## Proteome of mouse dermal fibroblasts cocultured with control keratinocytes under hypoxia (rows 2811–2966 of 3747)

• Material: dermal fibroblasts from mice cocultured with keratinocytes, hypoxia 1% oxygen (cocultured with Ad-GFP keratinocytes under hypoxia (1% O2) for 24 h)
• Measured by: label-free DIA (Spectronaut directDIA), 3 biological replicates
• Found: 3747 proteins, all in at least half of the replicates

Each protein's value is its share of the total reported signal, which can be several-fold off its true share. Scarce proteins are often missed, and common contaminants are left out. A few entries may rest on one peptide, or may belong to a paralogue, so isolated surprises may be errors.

{"rank": 2811, "gene": "Afap1", "protein id": "Q80YS6", "name": "Actin filament-associated protein 1", "share (ppm)": 22}
{"rank": 2812, "gene": "Nelfb", "protein id": "Q8C4Y3", "name": "Negative elongation factor B", "share (ppm)": 22}
{"rank": 2813, "gene": "Ppp4r3a", "protein id": "Q6P2K6", "name": "Serine/threonine-protein phosphatase 4 regulatory subunit 3A", "share (ppm)": 22}
{"rank": 2814, "gene": "Thoc1", "protein id": "Q8R3N6", "name": "THO complex subunit 1", "share (ppm)": 22}
{"rank": 2815, "gene": "Ptgfrn", "protein id": "Q9WV91", "name": "Prostaglandin F2 receptor negative regulator", "share (ppm)": 21}
{"rank": 2816, "gene": "Rnase4", "protein id": "Q9JJH1", "name": "Ribonuclease 4", "share (ppm)": 21}
{"rank": 2817, "gene": "Irf2bpl", "protein id": "Q8K3X4", "name": "Probable E3 ubiquitin-protein ligase IRF2BPL", "share (ppm)": 21}
{"rank": 2818, "gene": "Gtf2e1", "protein id": "Q9D0D5", "name": "General transcription factor IIE subunit 1", "share (ppm)": 21}
{"rank": 2819, "gene": "Tigar", "protein id": "Q8BZA9", "name": "Fructose-2,6-bisphosphatase TIGAR", "share (ppm)": 21}
{"rank": 2820, "gene": "Pacs1", "protein id": "Q8K212", "name": "Phosphofurin acidic cluster sorting protein 1", "share (ppm)": 21}
{"rank": 2821, "gene": "Mfsd1", "protein id": "Q9DC37", "name": "Lysosomal dipeptide transporter MFSD1", "share (ppm)": 21}
{"rank": 2822, "gene": "Dpp4", "protein id": "P28843", "name": "Dipeptidyl peptidase 4", "share (ppm)": 21}
{"rank": 2823, "gene": "Pus7", "protein id": "Q91VU7", "name": "Pseudouridylate synthase 7 homolog", "share (ppm)": 21}
{"rank": 2824, "gene": "Tbxa2r", "protein id": "P30987", "name": "Thromboxane A2 receptor", "share (ppm)": 21}
{"rank": 2825, "gene": "Rad21", "protein id": "Q61550", "name": "Double-strand-break repair protein rad21 homolog", "share (ppm)": 21}
{"rank": 2826, "gene": "Cherp", "protein id": "Q8CGZ0", "name": "Calcium homeostasis endoplasmic reticulum protein", "share (ppm)": 21}
{"rank": 2827, "gene": "Znfx1", "protein id": "Q8R151", "name": "NFX1-type zinc finger-containing protein 1", "share (ppm)": 21}
{"rank": 2828, "gene": "Slc38a10", "protein id": "Q5I012", "name": "Solute carrier family 38 member 10", "share (ppm)": 21}
{"rank": 2829, "gene": "Ripk1", "protein id": "Q60855", "name": "Receptor-interacting serine/threonine-protein kinase 1", "share (ppm)": 21}
{"rank": 2830, "gene": "Slc39a14", "protein id": "Q75N73", "name": "Metal cation symporter ZIP14", "share (ppm)": 21}
{"rank": 2831, "gene": "Rab8b", "protein id": "P61028", "name": "Ras-related protein Rab-8B", "share (ppm)": 21}
{"rank": 2832, "gene": "Ndufs4", "protein id": "Q9CXZ1", "name": "NADH dehydrogenase [ubiquinone] iron-sulfur protein 4, mitochondrial", "share (ppm)": 21}
{"rank": 2833, "gene": "Slc35b1", "protein id": "P97858", "name": "Solute carrier family 35 member B1", "share (ppm)": 21}
{"rank": 2834, "gene": "Cdk5rap3", "protein id": "Q99LM2", "name": "CDK5 regulatory subunit-associated protein 3", "share (ppm)": 21}
{"rank": 2835, "gene": "Kpna2", "protein id": "P52293", "name": "Importin subunit alpha-1", "share (ppm)": 21}
{"rank": 2836, "gene": "Mrpl37", "protein id": "Q921S7", "name": "Large ribosomal subunit protein mL37", "share (ppm)": 21}
{"rank": 2837, "gene": "Birc6", "protein id": "O88738", "name": "Dual E2 ubiquitin-conjugating enzyme/E3 ubiquitin-protein ligase BIRC6", "share (ppm)": 21}
{"rank": 2838, "gene": "Poldip2", "protein id": "Q91VA6", "name": "Polymerase delta-interacting protein 2", "share (ppm)": 21}
{"rank": 2839, "gene": "Arhgef7", "protein id": "Q9ES28", "name": "Rho guanine nucleotide exchange factor 7", "share (ppm)": 21}
{"rank": 2840, "gene": "Pgm2l1", "protein id": "Q8CAA7", "name": "Glucose 1,6-bisphosphate synthase", "share (ppm)": 21}
{"rank": 2841, "gene": "Pes1", "protein id": "Q9EQ61", "name": "Pescadillo homolog", "share (ppm)": 21}
{"rank": 2842, "gene": "Pum1", "protein id": "Q80U78", "name": "Pumilio homolog 1", "share (ppm)": 21}
{"rank": 2843, "gene": "Sumf2", "protein id": "Q8BPG6", "name": "Inactive C-alpha-formylglycine-generating enzyme 2", "share (ppm)": 21}
{"rank": 2844, "gene": "Cdk9", "protein id": "Q99J95", "name": "Cyclin-dependent kinase 9", "share (ppm)": 21}
{"rank": 2845, "gene": "Slc35b2", "protein id": "Q91ZN5", "name": "Adenosine 3'-phospho 5'-phosphosulfate transporter 1", "share (ppm)": 21}
{"rank": 2846, "gene": "Col18a1", "protein id": "P39061", "name": "Collagen alpha-1(XVIII) chain", "share (ppm)": 21}
{"rank": 2847, "gene": "Myo1e", "protein id": "E9Q634", "name": "Unconventional myosin-Ie", "share (ppm)": 21}
{"rank": 2848, "gene": "Mrpl21", "protein id": "Q9D1N9", "name": "Large ribosomal subunit protein bL21m", "share (ppm)": 21}
{"rank": 2849, "gene": "Dctn3", "protein id": "Q9Z0Y1", "name": "Dynactin subunit 3", "share (ppm)": 21}
{"rank": 2850, "gene": "Nupr1", "protein id": "Q9WTK0", "name": "Nuclear protein 1", "share (ppm)": 21}
{"rank": 2851, "gene": "Prcp", "protein id": "Q7TMR0", "name": "Lysosomal Pro-X carboxypeptidase", "share (ppm)": 21}
{"rank": 2852, "gene": "Ufsp2", "protein id": "Q99K23", "name": "Ufm1-specific protease 2", "share (ppm)": 21}
{"rank": 2853, "gene": "Ppp2r5e", "protein id": "Q61151", "name": "Serine/threonine-protein phosphatase 2A 56 kDa regulatory subunit epsilon isoform", "share (ppm)": 21}
{"rank": 2854, "gene": "Washc5", "protein id": "Q8C2E7", "name": "WASH complex subunit 5", "share (ppm)": 21}
{"rank": 2855, "gene": "Tcaf2", "protein id": "Q921K8", "name": "TRPM8 channel-associated factor 2", "share (ppm)": 21}
{"rank": 2856, "gene": "Tulp3", "protein id": "O88413", "name": "Tubby-related protein 3", "share (ppm)": 21}
{"rank": 2857, "gene": "Gak", "protein id": "Q99KY4", "name": "Cyclin-G-associated kinase", "share (ppm)": 21}
{"rank": 2858, "gene": "Mia2", "protein id": "Q91ZV0", "name": "Melanoma inhibitory activity protein 2", "share (ppm)": 20}
{"rank": 2859, "gene": "Specc1l", "protein id": "Q2KN98", "name": "Cytospin-A", "share (ppm)": 20}
{"rank": 2860, "gene": "Lancl1", "protein id": "O89112", "name": "Glutathione S-transferase LANCL1", "share (ppm)": 20}
{"rank": 2861, "gene": "Ptprz1", "protein id": "B9EKR1", "name": "Receptor-type tyrosine-protein phosphatase zeta", "share (ppm)": 20}
{"rank": 2862, "gene": "Dpp9", "protein id": "Q8BVG4", "name": "Dipeptidyl peptidase 9", "share (ppm)": 20}
{"rank": 2863, "gene": "Diaph1", "protein id": "O08808", "name": "Protein diaphanous homolog 1", "share (ppm)": 20}
{"rank": 2864, "gene": "Rbm12", "protein id": "Q8R4X3", "name": "RNA-binding protein 12", "share (ppm)": 20}
{"rank": 2865, "gene": "Ythdf2", "protein id": "Q91YT7", "name": "YTH domain-containing family protein 2", "share (ppm)": 20}
{"rank": 2866, "gene": "Prkra", "protein id": "Q9WTX2", "name": "Interferon-inducible double-stranded RNA-dependent protein kinase activator A", "share (ppm)": 20}
{"rank": 2867, "gene": "Fnbp1", "protein id": "Q80TY0", "name": "Formin-binding protein 1", "share (ppm)": 20}
{"rank": 2868, "gene": "Tomm20", "protein id": "Q9DCC8", "name": "Mitochondrial import receptor subunit TOM20 homolog", "share (ppm)": 20}
{"rank": 2869, "gene": "Nudt7", "protein id": "Q99P30", "name": "Peroxisomal coenzyme A diphosphatase NUDT7", "share (ppm)": 20}
{"rank": 2870, "gene": "Acot8", "protein id": "P58137", "name": "Acyl-coenzyme A thioesterase 8", "share (ppm)": 20}
{"rank": 2871, "gene": "Cmtm4", "protein id": "Q8CJ61", "name": "CKLF-like MARVEL transmembrane domain-containing protein 4", "share (ppm)": 20}
{"rank": 2872, "gene": "Dera", "protein id": "Q91YP3", "name": "Deoxyribose-phosphate aldolase", "share (ppm)": 20}
{"rank": 2873, "gene": "Naa25", "protein id": "Q8BWZ3", "name": "N-alpha-acetyltransferase 25, NatB auxiliary subunit", "share (ppm)": 20}
{"rank": 2874, "gene": "Exosc2", "protein id": "Q8VBV3", "name": "Exosome complex component RRP4", "share (ppm)": 20}
{"rank": 2875, "gene": "Ubtd2/Ubtd1", "protein id": "Q6PGH0", "name": "Ubiquitin domain-containing protein 2", "share (ppm)": 20}
{"rank": 2876, "gene": "Gnl3", "protein id": "Q8CI11", "name": "Guanine nucleotide-binding protein-like 3", "share (ppm)": 20}
{"rank": 2877, "gene": "Aspn", "protein id": "Q99MQ4", "name": "Asporin", "share (ppm)": 20}
{"rank": 2878, "gene": "Nsa2", "protein id": "Q9CR47", "name": "Ribosome biogenesis protein NSA2 homolog", "share (ppm)": 20}
{"rank": 2879, "gene": "Nasp", "protein id": "Q99MD9", "name": "Nuclear autoantigenic sperm protein", "share (ppm)": 20}
{"rank": 2880, "gene": "Cog5", "protein id": "Q8C0L8", "name": "Conserved oligomeric Golgi complex subunit 5", "share (ppm)": 20}
{"rank": 2881, "gene": "Elp2", "protein id": "Q91WG4", "name": "Elongator complex protein 2", "share (ppm)": 20}
{"rank": 2882, "gene": "H2ax", "protein id": "P27661", "name": "Histone H2AX", "share (ppm)": 20}
{"rank": 2883, "gene": "Adnp", "protein id": "Q9Z103", "name": "Activity-dependent neuroprotector homeobox protein", "share (ppm)": 20}
{"rank": 2884, "gene": "Mapre2", "protein id": "Q8R001", "name": "Microtubule-associated protein RP/EB family member 2", "share (ppm)": 20}
{"rank": 2885, "gene": "Aida", "protein id": "Q8C4Q6", "name": "Axin interactor, dorsalization-associated protein", "share (ppm)": 20}
{"rank": 2886, "gene": "Pip4p1", "protein id": "Q3TWL2", "name": "Type 1 phosphatidylinositol 4,5-bisphosphate 4-phosphatase", "share (ppm)": 20}
{"rank": 2887, "gene": "Glul", "protein id": "P15105", "name": "Glutamine synthetase", "share (ppm)": 20}
{"rank": 2888, "gene": "Bag5", "protein id": "Q8CI32", "name": "BAG family molecular chaperone regulator 5", "share (ppm)": 20}
{"rank": 2889, "gene": "Col11a1", "protein id": "Q61245", "name": "Collagen alpha-1(XI) chain", "share (ppm)": 20}
{"rank": 2890, "gene": "Gtf3c1", "protein id": "Q8K284", "name": "General transcription factor 3C polypeptide 1", "share (ppm)": 20}
{"rank": 2891, "gene": "Golga5", "protein id": "Q9QYE6", "name": "Golgin subfamily A member 5", "share (ppm)": 20}
{"rank": 2892, "gene": "Exoc2", "protein id": "Q9D4H1", "name": "Exocyst complex component 2", "share (ppm)": 20}
{"rank": 2893, "gene": "Ttc1", "protein id": "Q91Z38", "name": "Tetratricopeptide repeat protein 1", "share (ppm)": 20}
{"rank": 2894, "gene": "Pcid2", "protein id": "Q8BFV2", "name": "PCI domain-containing protein 2", "share (ppm)": 20}
{"rank": 2895, "gene": "Cd2ap", "protein id": "Q9JLQ0", "name": "CD2-associated protein", "share (ppm)": 20}
{"rank": 2896, "gene": "Zc3h4", "protein id": "Q6ZPZ3", "name": "Zinc finger CCCH domain-containing protein 4", "share (ppm)": 20}
{"rank": 2897, "gene": "Lman2l", "protein id": "P59481", "name": "VIP36-like protein", "share (ppm)": 20}
{"rank": 2898, "gene": "Prps2", "protein id": "Q9CS42", "name": "Ribose-phosphate pyrophosphokinase 2", "share (ppm)": 20}
{"rank": 2899, "gene": "Rab3gap2", "protein id": "Q8BMG7", "name": "Rab3 GTPase-activating protein non-catalytic subunit", "share (ppm)": 20}
{"rank": 2900, "gene": "Ppox", "protein id": "P51175", "name": "Protoporphyrinogen oxidase", "share (ppm)": 20}
{"rank": 2901, "gene": "Tbc1d10b", "protein id": "Q8BHL3", "name": "TBC1 domain family member 10B", "share (ppm)": 20}
{"rank": 2902, "gene": "Eef1akmt1", "protein id": "Q9CY45", "name": "EEF1A lysine methyltransferase 1", "share (ppm)": 20}
{"rank": 2903, "gene": "Gulp1", "protein id": "Q8K2A1", "name": "PTB domain-containing engulfment adapter protein 1", "share (ppm)": 20}
{"rank": 2904, "gene": "Mecr", "protein id": "Q9DCS3", "name": "Enoyl-[acyl-carrier-protein] reductase, mitochondrial", "share (ppm)": 19}
{"rank": 2905, "gene": "Tbc1d10a", "protein id": "P58802", "name": "TBC1 domain family member 10A", "share (ppm)": 19}
{"rank": 2906, "gene": "Ifi30", "protein id": "Q9ESY9", "name": "Gamma-interferon-inducible lysosomal thiol reductase", "share (ppm)": 19}
{"rank": 2907, "gene": "Pum3", "protein id": "Q8BKS9", "name": "Pumilio homolog 3", "share (ppm)": 19}
{"rank": 2908, "gene": "Cdc73", "protein id": "Q8JZM7", "name": "Parafibromin", "share (ppm)": 19}
{"rank": 2909, "gene": "Washc2", "protein id": "Q6PGL7", "name": "WASH complex subunit 2", "share (ppm)": 19}
{"rank": 2910, "gene": "Ppp2r1b", "protein id": "Q7TNP2", "name": "Serine/threonine-protein phosphatase 2A 65 kDa regulatory subunit A beta isoform", "share (ppm)": 19}
{"rank": 2911, "gene": "Nup133", "protein id": "Q8R0G9", "name": "Nuclear pore complex protein Nup133", "share (ppm)": 19}
{"rank": 2912, "gene": "Gpr180", "protein id": "Q8BPS4", "name": "Integral membrane protein GPR180", "share (ppm)": 19}
{"rank": 2913, "gene": "Csf1", "protein id": "P07141", "name": "Macrophage colony-stimulating factor 1", "share (ppm)": 19}
{"rank": 2914, "gene": "Cul2", "protein id": "Q9D4H8", "name": "Cullin-2", "share (ppm)": 19}
{"rank": 2915, "gene": "Vps28", "protein id": "Q9D1C8", "name": "Vacuolar protein sorting-associated protein 28 homolog", "share (ppm)": 19}
{"rank": 2916, "gene": "Rpp30", "protein id": "O88796", "name": "Ribonuclease P protein subunit p30", "share (ppm)": 19}
{"rank": 2917, "gene": "Smc4", "protein id": "Q8CG47", "name": "Structural maintenance of chromosomes protein 4", "share (ppm)": 19}
{"rank": 2918, "gene": "Pigt", "protein id": "Q8BXQ2", "name": "GPI-anchor transamidase component PIGT", "share (ppm)": 19}
{"rank": 2919, "gene": "G6pc3", "protein id": "Q6NSQ9", "name": "Glucose-6-phosphatase 3", "share (ppm)": 19}
{"rank": 2920, "gene": "Nfs1", "protein id": "Q9Z1J3", "name": "Cysteine desulfurase", "share (ppm)": 19}
{"rank": 2921, "gene": "Casp12", "protein id": "O08736", "name": "Caspase-12", "share (ppm)": 19}
{"rank": 2922, "gene": "Ppig", "protein id": "A2AR02", "name": "Peptidyl-prolyl cis-trans isomerase G", "share (ppm)": 19}
{"rank": 2923, "gene": "Mtnd5", "protein id": "P03921", "name": "NADH-ubiquinone oxidoreductase chain 5", "share (ppm)": 19}
{"rank": 2924, "gene": "Cdk4", "protein id": "P30285", "name": "Cyclin-dependent kinase 4", "share (ppm)": 19}
{"rank": 2925, "gene": "Phyh", "protein id": "O35386", "name": "Phytanoyl-CoA dioxygenase, peroxisomal", "share (ppm)": 19}
{"rank": 2926, "gene": "Timm17b", "protein id": "Q9Z0V7", "name": "Mitochondrial import inner membrane translocase subunit Tim17-B", "share (ppm)": 19}
{"rank": 2927, "gene": "Ubxn7", "protein id": "Q6P5G6", "name": "UBX domain-containing protein 7", "share (ppm)": 19}
{"rank": 2928, "gene": "Slit2", "protein id": "Q9R1B9", "name": "Slit homolog 2 protein", "share (ppm)": 19}
{"rank": 2929, "gene": "Fut11", "protein id": "Q8BHC9", "name": "GDP-fucose protein O-fucosyltransferase 4", "share (ppm)": 19}
{"rank": 2930, "gene": "Tnpo3", "protein id": "Q6P2B1", "name": "Transportin-3", "share (ppm)": 19}
{"rank": 2931, "gene": "Slc9a1", "protein id": "Q61165", "name": "Sodium/hydrogen exchanger 1", "share (ppm)": 19}
{"rank": 2932, "gene": "Dnajb6", "protein id": "O54946", "name": "DnaJ homolog subfamily B member 6", "share (ppm)": 19}
{"rank": 2933, "gene": "Tmem147", "protein id": "Q9CQG6", "name": "BOS complex subunit TMEM147", "share (ppm)": 19}
{"rank": 2934, "gene": "Acox3", "protein id": "Q9EPL9", "name": "Peroxisomal acyl-coenzyme A oxidase 3", "share (ppm)": 19}
{"rank": 2935, "gene": "As3mt", "protein id": "Q91WU5", "name": "Arsenite methyltransferase", "share (ppm)": 19}
{"rank": 2936, "gene": "Smc2", "protein id": "Q8CG48", "name": "Structural maintenance of chromosomes protein 2", "share (ppm)": 19}
{"rank": 2937, "gene": "Stx18", "protein id": "Q8VDS8", "name": "Syntaxin-18", "share (ppm)": 19}
{"rank": 2938, "gene": "Adam10", "protein id": "O35598", "name": "Disintegrin and metalloproteinase domain-containing protein 10", "share (ppm)": 19}
{"rank": 2939, "gene": "Cpsf2", "protein id": "O35218", "name": "Cleavage and polyadenylation specificity factor subunit 2", "share (ppm)": 19}
{"rank": 2940, "gene": "Cdkn2aip", "protein id": "Q8BI72", "name": "CDKN2A-interacting protein", "share (ppm)": 19}
{"rank": 2941, "gene": "Os9", "protein id": "Q8K2C7", "name": "Protein OS-9", "share (ppm)": 19}
{"rank": 2942, "gene": "Zc3h15", "protein id": "Q3TIV5", "name": "Zinc finger CCCH domain-containing protein 15", "share (ppm)": 19}
{"rank": 2943, "gene": "Atxn2", "protein id": "O70305", "name": "Ataxin-2", "share (ppm)": 19}
{"rank": 2944, "gene": "Elof1", "protein id": "P60003", "name": "Transcription elongation factor 1 homolog", "share (ppm)": 19}
{"rank": 2945, "gene": "Armc6", "protein id": "Q8BNU0", "name": "Armadillo repeat-containing protein 6", "share (ppm)": 19}
{"rank": 2946, "gene": "Mrps22", "protein id": "Q9CXW2", "name": "Small ribosomal subunit protein mS22", "share (ppm)": 19}
{"rank": 2947, "gene": "Polr2b", "protein id": "Q8CFI7", "name": "DNA-directed RNA polymerase II subunit RPB2", "share (ppm)": 19}
{"rank": 2948, "gene": "Trappc5", "protein id": "Q9CQA1", "name": "Trafficking protein particle complex subunit 5", "share (ppm)": 19}
{"rank": 2949, "gene": "Pkn2", "protein id": "Q8BWW9", "name": "Serine/threonine-protein kinase N2", "share (ppm)": 19}
{"rank": 2950, "gene": "Afdn", "protein id": "Q9QZQ1", "name": "Afadin", "share (ppm)": 18}
{"rank": 2951, "gene": "Myh8", "protein id": "P13542", "name": "Myosin-8", "share (ppm)": 18}
{"rank": 2952, "gene": "Ptrh1", "protein id": "Q8BW00", "name": "Probable peptidyl-tRNA hydrolase", "share (ppm)": 18}
{"rank": 2953, "gene": "Fhod1", "protein id": "Q6P9Q4", "name": "FH1/FH2 domain-containing protein 1", "share (ppm)": 18}
{"rank": 2954, "gene": "Frg1", "protein id": "P97376", "name": "Protein FRG1", "share (ppm)": 18}
{"rank": 2955, "gene": "B4galt1", "protein id": "P15535", "name": "Beta-1,4-galactosyltransferase 1", "share (ppm)": 18}
{"rank": 2956, "gene": "Slc7a2/Slc7a1", "protein id": "P18581", "name": "Cationic amino acid transporter 2", "share (ppm)": 18}
{"rank": 2957, "gene": "Adprs", "protein id": "Q8CG72", "name": "ADP-ribosylhydrolase ARH3", "share (ppm)": 18}
{"rank": 2958, "gene": "Il3ra", "protein id": "P26952", "name": "Interleukin-3 receptor subunit alpha", "share (ppm)": 18}
{"rank": 2959, "gene": "Osmr", "protein id": "O70458", "name": "Oncostatin-M-specific receptor subunit beta", "share (ppm)": 18}
{"rank": 2960, "gene": "Triobp", "protein id": "Q99KW3", "name": "TRIO and F-actin-binding protein", "share (ppm)": 18}
{"rank": 2961, "gene": "Xrcc5", "protein id": "P27641", "name": "X-ray repair cross-complementing protein 5", "share (ppm)": 18}
{"rank": 2962, "gene": "Fam91a1", "protein id": "Q3UVG3", "name": "Protein FAM91A1", "share (ppm)": 18}
{"rank": 2963, "gene": "Arfgef2", "protein id": "A2A5R2", "name": "Brefeldin A-inhibited guanine nucleotide-exchange protein 2", "share (ppm)": 18}
{"rank": 2964, "gene": "Cpsf3", "protein id": "Q9QXK7", "name": "Cleavage and polyadenylation specificity factor subunit 3", "share (ppm)": 18}
{"rank": 2965, "gene": "Mien1", "protein id": "Q9CQ86", "name": "Migration and invasion enhancer 1", "share (ppm)": 18}
{"rank": 2966, "gene": "Spats2", "protein id": "Q8K1N4", "name": "Spermatogenesis-associated serine-rich protein 2", "share (ppm)": 18}